**SH3PXD2B (SH3 and PX domains 2B), Gallus gallus**

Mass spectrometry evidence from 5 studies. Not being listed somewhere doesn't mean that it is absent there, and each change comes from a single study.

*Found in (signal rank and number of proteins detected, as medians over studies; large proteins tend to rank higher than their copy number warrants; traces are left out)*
  embryonic fibroblasts [#650 of 2300 (1 study)]
  liver [#1400 of 5300 (1 study)]
  bursa of Fabricius (Gallus gallus with Reticuloendotheliosis virus) [#2600 of 5600 (1 study)]
  chondrogenic micromass culture [#3300 of 5900 (1 study)]
  brain [#3800 of 6300 (1 study)]

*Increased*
  day 15 vs day 1 of chondrogenic culture [chondrogenic micromass cultures from chicken embryonic limb bud chondroprogenitor cells]: 2.4-fold (n=3)
  day 6 vs day 1 of chondrogenic culture [chondrogenic micromass cultures from chicken embryonic limb bud chondroprogenitor cells]: 2.8-fold (n=3)